== Protein content of mouse heart muscle from an HFpEF model study [1-208 of 3330] ==

Heart muscle was taken from mice in a study of heart failure with preserved ejection fraction (HFpEF), which includes model animals and controls. In HFpEF the heart pumps out a normal fraction of its blood, but the ventricle is stiff and fills poorly, and the condition is often linked to obesity, diabetes and high blood pressure. Here all animals are considered together to show what the myocardium contains.

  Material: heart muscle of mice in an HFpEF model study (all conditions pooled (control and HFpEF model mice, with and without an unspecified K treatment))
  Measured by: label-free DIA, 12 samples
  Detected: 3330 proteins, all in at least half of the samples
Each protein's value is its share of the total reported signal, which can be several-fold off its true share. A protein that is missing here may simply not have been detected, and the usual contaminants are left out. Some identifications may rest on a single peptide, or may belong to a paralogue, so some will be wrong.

1. Hbb-bs (Beta-globin) [A8DUK4] — 95000 ppm
2. Tpm1 (Tropomyosin alpha-1 chain) [P58771] — 35000 ppm
3. Fabp3 (Fatty acid-binding protein, heart) [P11404] — 30000 ppm
4. Alb (Albumin) [P07724] — 26000 ppm
5. Atp5f1a (ATP synthase F(1) complex subunit alpha, mitochondrial) [Q03265] — 25000 ppm
6. Cox6b1 (Cytochrome c oxidase subunit 6B1) [P56391] — 24000 ppm
7. Mdh1 (Malate dehydrogenase, cytoplasmic) [P14152] — 23000 ppm
8. Mdh2 (Malate dehydrogenase, mitochondrial) [P08249] — 21000 ppm
9. Atp5f1b (ATP synthase F(1) complex catalytic subunit beta, mitochondrial) [P56480] — 19000 ppm
10. Hba (Hemoglobin subunit alpha) [P01942] — 19000 ppm
11. Myl3 (Myosin light chain 3) [P09542] — 16000 ppm
12. Cox5a (Cytochrome c oxidase subunit 5A, mitochondrial) [P12787] — 15000 ppm
13. Myl2 (Myosin regulatory light chain 2, ventricular/cardiac muscle isoform) [P51667] — 13000 ppm
14. Mb (Myoglobin) [P04247] — 13000 ppm
15. Gapdh (Glyceraldehyde-3-phosphate dehydrogenase) [P16858] — 11000 ppm
16. Uqcrfs1 (Cytochrome b-c1 complex subunit Rieske, mitochondrial) [Q9CR68] — 11000 ppm
17. Tnni3 (Troponin I, cardiac muscle) [P48787] — 9900 ppm
18. Atp5pd (ATP synthase peripheral stalk subunit d, mitochondrial) [Q9DCX2] — 9600 ppm
19. Cox4i1 (Cytochrome c oxidase subunit 4 isoform 1, mitochondrial) [P19783] — 9300 ppm
20. Tnnt2 (Troponin T, cardiac muscle) [P50752] — 8400 ppm
21. Atp5f1d (ATP synthase F(1) complex subunit delta, mitochondrial) [Q9D3D9] — 8200 ppm
22. Acaa2 (3-ketoacyl-CoA thiolase, mitochondrial) [Q8BWT1] — 8100 ppm
23. Cox5b (Cytochrome c oxidase subunit 5B, mitochondrial) [P19536] — 7800 ppm
24. Etfb (Electron transfer flavoprotein subunit beta) [Q9DCW4] — 7600 ppm
25. Aco2 (Aconitate hydratase, mitochondrial) [Q99KI0] — 7500 ppm
26. Atp5po (ATP synthase peripheral stalk subunit OSCP, mitochondrial) [Q9DB20] — 7300 ppm
27. Atp5pf (ATP synthase peripheral stalk subunit F6, mitochondrial) [P97450] — 7300 ppm
28. Acta1 (Actin, alpha skeletal muscle) [P68134] — 6500 ppm
29. Got2 (Aspartate aminotransferase, mitochondrial) [P05202] — 6500 ppm
30. Atp5me (ATP synthase F(0) complex subunit e, mitochondrial) [Q06185] — 6500 ppm
31. Acadl (Long-chain specific acyl-CoA dehydrogenase, mitochondrial) [P51174] — 6300 ppm
32. Aldoa (Fructose-bisphosphate aldolase A) [P05064] — 6300 ppm
33. Acadm (Medium-chain specific acyl-CoA dehydrogenase, mitochondrial) [P45952] — 6300 ppm
34. Uqcrh (Cytochrome b-c1 complex subunit 6, mitochondrial) [P99028] — 6200 ppm
35. Cyc1 (Cytochrome c1, heme protein, mitochondrial) [Q9D0M3] — 6100 ppm
36. Ckm (Creatine kinase M-type) [P07310] — 6100 ppm
37. Fabp4 (Fatty acid-binding protein, adipocyte) [P04117] — 6000 ppm
38. Sdhb (Succinate dehydrogenase [ubiquinone] iron-sulfur subunit, mitochondrial) [Q9CQA3] — 5900 ppm
39. Cox6c (Cytochrome c oxidase subunit 6C) [Q9CPQ1] — 5600 ppm
40. Got1 (Aspartate aminotransferase, cytoplasmic) [P05201] — 5300 ppm
41. Hadh (Hydroxyacyl-coenzyme A dehydrogenase, mitochondrial) [Q61425] — 5300 ppm
42. Ckmt2 (Creatine kinase S-type, mitochondrial) [Q6P8J7] — 5200 ppm
43. Atp5mf (ATP synthase F(0) complex subunit f, mitochondrial) [P56135] — 5000 ppm
44. Hadha (Trifunctional enzyme subunit alpha, mitochondrial) [Q8BMS1] — 4900 ppm
45. Cycs (Cytochrome c, somatic) [P62897] — 4800 ppm
46. Myh6 (Myosin-6) [Q02566] — 4800 ppm
47. Slc25a3 (Solute carrier family 25 member 3) [Q8VEM8] — 4700 ppm
48. Prdx3 (Thioredoxin-dependent peroxide reductase, mitochondrial) [P20108] — 4500 ppm
49. Ndufa2 (NADH dehydrogenase [ubiquinone] 1 alpha subcomplex subunit 2) [Q9CQ75] — 4400 ppm
50. Mtco2 (Cytochrome c oxidase subunit 2) [P00405] — 4200 ppm
51. Ak1 (Adenylate kinase isoenzyme 1) [Q9R0Y5] — 4000 ppm
52. Tpi1 (Triosephosphate isomerase) [P17751] — 4000 ppm
53. Prdx5 (Peroxiredoxin-5, mitochondrial) [P99029] — 3900 ppm
54. Etfa (Electron transfer flavoprotein subunit alpha, mitochondrial) [Q99LC5] — 3900 ppm
55. Pln (Phospholamban) [P61014] — 3900 ppm
56. Eci1 (Enoyl-CoA delta isomerase 1, mitochondrial) [P42125] — 3700 ppm
57. Etfdh (Electron transfer flavoprotein-ubiquinone oxidoreductase, mitochondrial) [Q921G7] — 3700 ppm
58. Hspd1 (60 kDa heat shock protein, mitochondrial) [P63038] — 3600 ppm
59. Atp2a2 (Sarcoplasmic/endoplasmic reticulum calcium ATPase 2) [O55143] — 3600 ppm
60. Ndufv2 (NADH dehydrogenase [ubiquinone] flavoprotein 2, mitochondrial) [Q9D6J6] — 3600 ppm
61. Ndufb10 (NADH dehydrogenase [ubiquinone] 1 beta subcomplex subunit 10) [Q9DCS9] — 3600 ppm
62. Tnnc1 (Troponin C, slow skeletal and cardiac muscles) [P19123] — 3500 ppm
63. Uqcrc1 (Cytochrome b-c1 complex subunit 1, mitochondrial) [Q9CZ13] — 3500 ppm
64. Dlat (Dihydrolipoyllysine-residue acetyltransferase component of pyruvate dehydrogenase complex, mitochondrial) [Q8BMF4] — 3400 ppm
65. Acat1 (Acetyl-CoA acetyltransferase, mitochondrial) [Q8QZT1] — 3300 ppm
66. Pgam2 (Phosphoglycerate mutase 2) [O70250] — 3100 ppm
67. Mtatp8 (ATP synthase F(0) complex subunit 8) [P03930] — 3100 ppm
68. Ndufb8 (NADH dehydrogenase [ubiquinone] 1 beta subcomplex subunit 8, mitochondrial) [Q9D6J5] — 3100 ppm
69. Uqcrb (Cytochrome b-c1 complex subunit 7) [Q9D855] — 3000 ppm
70. Gatd3 (Glutamine amidotransferase-like class 1 domain-containing protein 3, mitochondrial) [Q9D172] — 3000 ppm
71. Pkm (Pyruvate kinase PKM) [P52480] — 3000 ppm
72. Ndufab1 (Acyl carrier protein, mitochondrial) [Q9CR21] — 3000 ppm
73. Idh2 (Isocitrate dehydrogenase [NADP], mitochondrial) [P54071] — 2800 ppm
74. Decr1 (2,4-dienoyl-CoA reductase [(3E)-enoyl-CoA-producing], mitochondrial) [Q9CQ62] — 2800 ppm
75. Hspa9 (Stress-70 protein, mitochondrial) [P38647] — 2700 ppm
76. Nme2 (Nucleoside diphosphate kinase B) [Q01768] — 2600 ppm
77. Ldb3 (LIM domain-binding protein 3) [Q9JKS4] — 2600 ppm
78. Pebp1 (Phosphatidylethanolamine-binding protein 1) [P70296] — 2400 ppm
79. Serpina1d (Alpha-1-antitrypsin 1-4) [Q00897] — 2400 ppm
80. Uqcrq (Cytochrome b-c1 complex subunit 8) [Q9CQ69] — 2300 ppm
81. Idh3a (Isocitrate dehydrogenase [NAD] subunit alpha, mitochondrial) [Q9D6R2] — 2300 ppm
82. Pdhb (Pyruvate dehydrogenase E1 component subunit beta, mitochondrial) [Q9D051] — 2300 ppm
83. Cs (Citrate synthase, mitochondrial) [Q9CZU6] — 2300 ppm
84. Hspe1 (10 kDa heat shock protein, mitochondrial) [Q64433] — 2100 ppm
85. Csrp3 (Cysteine and glycine-rich protein 3) [P50462] — 2100 ppm
86. Vdac1 (Non-selective voltage-gated ion channel VDAC1) [Q60932] — 2100 ppm
87. Eno3 (Beta-enolase) [P21550] — 2100 ppm
88. Tubb4b (Tubulin beta-4B chain) [P68372] — 2000 ppm
89. Dld (Dihydrolipoyl dehydrogenase, mitochondrial) [O08749] — 2000 ppm
90. Ldhb (L-lactate dehydrogenase B chain) [P16125] — 2000 ppm
91. Uqcrc2 (Cytochrome b-c1 complex subunit 2, mitochondrial) [Q9DB77] — 2000 ppm
92. Ndufs1 (NADH-ubiquinone oxidoreductase 75 kDa subunit, mitochondrial) [Q91VD9] — 1900 ppm
93. Uqcr10 (Cytochrome b-c1 complex subunit 9) [Q8R1I1] — 1900 ppm
94. Sdha (Succinate dehydrogenase [ubiquinone] flavoprotein subunit, mitochondrial) [Q8K2B3] — 1900 ppm
95. Immt (MICOS complex subunit Mic60) [Q8CAQ8] — 1700 ppm
96. Acot2 (Acyl-coenzyme A thioesterase 2, mitochondrial) [Q9QYR9] — 1700 ppm
97. Atp5mk (ATP synthase F(0) complex subunit k, mitochondrial) [Q78IK2] — 1700 ppm
98. Ndufa8 (NADH dehydrogenase [ubiquinone] 1 alpha subcomplex subunit 8) [Q9DCJ5] — 1700 ppm
99. Sod2 (Superoxide dismutase [Mn], mitochondrial) [P09671] — 1700 ppm
100. Hspa8 (Heat shock cognate 71 kDa protein) [P63017] — 1600 ppm
101. Ndufa5 (NADH dehydrogenase [ubiquinone] 1 alpha subcomplex subunit 5) [Q9CPP6] — 1600 ppm
102. Srl (Sarcalumenin) [Q7TQ48] — 1600 ppm
103. Hadhb (Trifunctional enzyme subunit beta, mitochondrial) [Q99JY0] — 1600 ppm
104. Ech1 (Delta(3,5)-Delta(2,4)-dienoyl-CoA isomerase, mitochondrial) [O35459] — 1600 ppm
105. Apoa1 (Apolipoprotein A-I) [Q00623] — 1500 ppm
106. Ndufs5 (NADH dehydrogenase [ubiquinone] iron-sulfur protein 5) [Q99LY9] — 1500 ppm
107. Slc25a4 (ADP/ATP translocase 1) [P48962] — 1500 ppm
108. Myoz2 (Myozenin-2) [Q9JJW5] — 1500 ppm
109. Hsp90ab1 (Heat shock protein HSP 90-beta) [P11499] — 1500 ppm
110. Atp1b1 (Sodium/potassium-transporting ATPase subunit beta-1) [P14094] — 1500 ppm
111. Ndufa13 (NADH dehydrogenase [ubiquinone] 1 alpha subcomplex subunit 13) [Q9ERS2] — 1400 ppm
112. Ndufa7 (NADH dehydrogenase [ubiquinone] 1 alpha subcomplex subunit 7) [Q9Z1P6] — 1400 ppm
113. Eef1a2 (Elongation factor 1-alpha 2) [P62631] — 1400 ppm
114. Ndufa6 (NADH dehydrogenase [ubiquinone] 1 alpha subcomplex subunit 6) [Q9CQZ5] — 1400 ppm
115. Hspb6 (Heat shock protein beta-6) [Q5EBG6] — 1400 ppm
116. Echs1 (Enoyl-CoA hydratase, mitochondrial) [Q8BH95] — 1400 ppm
117. Prdx2 (Peroxiredoxin-2) [Q61171] — 1400 ppm
118. Ndufs8 (NADH dehydrogenase [ubiquinone] iron-sulfur protein 8, mitochondrial) [Q8K3J1] — 1400 ppm
119. Ahnak (AHNAK nucleoprotein (desmoyokin)) [E9Q616] — 1400 ppm
120. Apoo (MICOS complex subunit Mic26) [Q9DCZ4] — 1300 ppm
121. Acadvl (Very long-chain specific acyl-CoA dehydrogenase, mitochondrial) [P50544] — 1300 ppm
122. Cd36 (Platelet glycoprotein 4) [Q08857] — 1300 ppm
123. Nnt (NAD(P) transhydrogenase, mitochondrial) [Q61941] — 1300 ppm
124. Ndufv1 (NADH dehydrogenase [ubiquinone] flavoprotein 1, mitochondrial) [Q91YT0] — 1300 ppm
125. Ppia (Peptidyl-prolyl cis-trans isomerase A) [P17742] — 1300 ppm
126. Atp1a1 (Sodium/potassium-transporting ATPase subunit alpha-1) [Q8VDN2] — 1300 ppm
127. Ndufv3 (NADH dehydrogenase [ubiquinone] flavoprotein 3, mitochondrial) [Q8BK30] — 1300 ppm
128. Ogdh (2-oxoglutarate dehydrogenase complex component E1) [Q60597] — 1200 ppm
129. Ndufs4 (NADH dehydrogenase [ubiquinone] iron-sulfur protein 4, mitochondrial) [Q9CXZ1] — 1200 ppm
130. Mybpc3 (Myosin-binding protein C, cardiac-type) [O70468] — 1200 ppm
131. Atp5mg (ATP synthase F(0) complex subunit g, mitochondrial) [Q9CPQ8] — 1200 ppm
132. Ndufb9 (NADH dehydrogenase [ubiquinone] 1 beta subcomplex subunit 9) [Q9CQJ8] — 1200 ppm
133. Ndufs3 (NADH dehydrogenase [ubiquinone] iron-sulfur protein 3, mitochondrial) [Q9DCT2] — 1100 ppm
134. Pdlim5 (PDZ and LIM domain protein 5) [Q8CI51] — 1100 ppm
135. Dlst (Dihydrolipoyllysine-residue succinyltransferase component of 2-oxoglutarate dehydrogenase complex, mitochondrial) [Q9D2G2] — 1100 ppm
136. Atp5f1e (ATP synthase F(1) complex subunit epsilon, mitochondrial) [P56382] — 1100 ppm
137. Akr1b1 (Aldo-keto reductase family 1 member B1) [P45376] — 1100 ppm
138. Pdha1 (Pyruvate dehydrogenase E1 component subunit alpha, somatic form, mitochondrial) [P35486] — 1100 ppm
139. Acads (Short-chain specific acyl-CoA dehydrogenase, mitochondrial) [Q07417] — 1100 ppm
140. H1-4 (Histone H1.4) [P43274] — 1100 ppm
141. Rplp1 (Large ribosomal subunit protein P1) [P47955] — 1000 ppm
142. Cox7c (Cytochrome c oxidase subunit 7C, mitochondrial) [P17665] — 1000 ppm
143. Ndrg2 (Protein NDRG2) [Q9QYG0] — 1000 ppm
144. H1-3 (Histone H1.3) [P43277] — 1000 ppm
145. Ndufc2 (NADH dehydrogenase [ubiquinone] 1 subunit C2) [Q9CQ54] — 1000 ppm
146. Ndufb3 (NADH dehydrogenase [ubiquinone] 1 beta subcomplex subunit 3) [Q9CQZ6] — 1000 ppm
147. Serpina1e (Alpha-1-antitrypsin 1-5) [Q00898] — 990 ppm
148. Ywhag (14-3-3 protein gamma) [P61982] — 980 ppm
149. Prdx6 (Peroxiredoxin-6) [O08709] — 980 ppm
150. Ndufa4 (Cytochrome c oxidase subunit NDUFA4) [Q62425] — 980 ppm
151. Hspb1 (Heat shock protein beta-1) [P14602] — 980 ppm
152. Ndufs6 (NADH dehydrogenase [ubiquinone] iron-sulfur protein 6, mitochondrial) [P52503] — 970 ppm
153. Fxyd1 (Phospholemman) [Q9Z239] — 960 ppm
154. Ivd (Isovaleryl-CoA dehydrogenase, mitochondrial) [Q9JHI5] — 940 ppm
155. Chchd3 (MICOS complex subunit Mic19) [Q9CRB9] — 930 ppm
156. Ndufb6 (NADH dehydrogenase [ubiquinone] 1 beta subcomplex subunit 6) [Q3UIU2] — 920 ppm
157. Mif (Macrophage migration inhibitory factor) [P34884] — 910 ppm
158. Hint1 (Adenosine 5'-monophosphoramidase HINT1) [P70349] — 890 ppm
159. Acot13 (Acyl-coenzyme A thioesterase 13) [Q9CQR4] — 890 ppm
160. Myom2 (Myomesin 2) [Q14BI5] — 870 ppm
161. Sucla2 (Succinate--CoA ligase [ADP-forming] subunit beta, mitochondrial) [Q9Z2I9] — 870 ppm
162. Ldha (L-lactate dehydrogenase A chain) [P06151] — 860 ppm
163. Acad12 (Acyl-Coenzyme A dehydrogenase family, member 12) [D3Z7X0] — 860 ppm
164. Prdx4 (Peroxiredoxin-4) [O08807] — 850 ppm
165. Uqcr11 (Cytochrome b-c1 complex subunit 10) [Q9CPX8] — 850 ppm
166. Acta2/Actg2/Actc1 (Actin, aortic smooth muscle) [P62737] — 840 ppm
167. Prdx1 (Peroxiredoxin-1) [P35700] — 830 ppm
168. Ywhae (14-3-3 protein epsilon) [P62259] — 820 ppm
169. Atp5f1c (ATP synthase F(1) complex subunit gamma, mitochondrial) [Q91VR2] — 800 ppm
170. Arhgdia (Rho GDP-dissociation inhibitor 1) [Q99PT1] — 800 ppm
171. Park7 (Parkinson disease protein 7 homolog) [Q99LX0] — 800 ppm
172. Timm13 (Mitochondrial import inner membrane translocase subunit Tim13) [P62075] — 780 ppm
173. Ndufb1 (NADH dehydrogenase [ubiquinone] 1 beta subcomplex subunit 1) [P0DN34] — 780 ppm
174. Hspa5 (Endoplasmic reticulum chaperone BiP) [P20029] — 770 ppm
175. Dbi (Acyl-CoA-binding protein) [P31786] — 760 ppm
176. Sod1 (Superoxide dismutase [Cu-Zn]) [P08228] — 760 ppm
177. Txn (Thioredoxin) [P10639] — 750 ppm
178. Ndufb11 (NADH dehydrogenase [ubiquinone] 1 beta subcomplex subunit 11, mitochondrial) [O09111] — 750 ppm
179. Hint2 (Adenosine 5'-monophosphoramidase HINT2) [Q9D0S9] — 750 ppm
180. Tufm (Elongation factor Tu, mitochondrial) [Q8BFR5] — 740 ppm
181. Cox7a1 (Cytochrome c oxidase subunit 7A1, mitochondrial) [P56392] — 730 ppm
182. Ndufa12 (NADH dehydrogenase [ubiquinone] 1 alpha subcomplex subunit 12) [Q7TMF3] — 720 ppm
183. Acsl1 (Long-chain-fatty-acid--CoA ligase 1) [P41216] — 710 ppm
184. Cisd1 (CDGSH iron-sulfur domain-containing protein 1) [Q91WS0] — 700 ppm
185. Oxct1 (Succinyl-CoA:3-ketoacid coenzyme A transferase 1, mitochondrial) [Q9D0K2] — 690 ppm
186. Ywhaz (14-3-3 protein zeta/delta) [P63101] — 690 ppm
187. Pgam1 (Phosphoglycerate mutase 1) [Q9DBJ1] — 680 ppm
188. Coq9 (Ubiquinone biosynthesis protein COQ9, mitochondrial) [Q8K1Z0] — 660 ppm
189. Fkbp1a (Peptidyl-prolyl cis-trans isomerase FKBP1A) [P26883] — 660 ppm
190. Macrod1 (ADP-ribose glycohydrolase MACROD1) [Q922B1] — 660 ppm
191. Ndufa10 (NADH dehydrogenase [ubiquinone] 1 alpha subcomplex subunit 10, mitochondrial) [Q99LC3] — 650 ppm
192. Fh (Fumarate hydratase, mitochondrial) [P97807] — 650 ppm
193. Cpt2 (Carnitine O-palmitoyltransferase 2, mitochondrial) [P52825] — 640 ppm
194. Aldh4a1 (Delta-1-pyrroline-5-carboxylate dehydrogenase, mitochondrial) [Q8CHT0] — 640 ppm
195. Bsg (Basigin) [P18572] — 640 ppm
196. Eno1 (Alpha-enolase) [P17182] — 630 ppm
197. Coq8a (Atypical kinase COQ8A, mitochondrial) [Q60936] — 620 ppm
198. Cdh13 (Cadherin-13) [Q9WTR5] — 620 ppm
199. Suclg1 (Succinate--CoA ligase [ADP/GDP-forming] subunit alpha, mitochondrial) [Q9WUM5] — 620 ppm
200. Aifm1 (Apoptosis-inducing factor 1, mitochondrial) [Q9Z0X1] — 610 ppm
201. Vdac2 (Non-selective voltage-gated ion channel VDAC2) [Q60930] — 610 ppm
202. Cox7a2 (Cytochrome c oxidase subunit 7A2, mitochondrial) [P48771] — 600 ppm
203. Rps27a (Ubiquitin-ribosomal protein eS31 fusion protein) [P62983] — 600 ppm
204. Serpina1a (Alpha-1-antitrypsin 1-1) [P07758] — 590 ppm
205. Pgk1 (Phosphoglycerate kinase 1) [P09411] — 590 ppm
206. Ndufb5 (NADH dehydrogenase [ubiquinone] 1 beta subcomplex subunit 5, mitochondrial) [Q9CQH3] — 590 ppm
207. Hibadh (3-hydroxyisobutyrate dehydrogenase, mitochondrial) [Q99L13] — 570 ppm
208. H2ac4/H2ac6/H2ac7/… (Histone H2A type 1-B) [C0HKE1] — 570 ppm

The most abundant proteins are those of a working heart: the contractile apparatus (tropomyosin, ventricular myosin light chains, cardiac troponins I and T, Myh6), fatty acid handling and beta-oxidation enzymes (Fabp3, Acadl, Acadm, Hadha) and many subunits of ATP synthase and cytochrome c oxidase. Hemoglobin chains and albumin rank near the top because heart tissue holds a lot of blood. Fabp4 probably comes from the endothelial cells and fat found in heart tissue rather than from cardiomyocytes.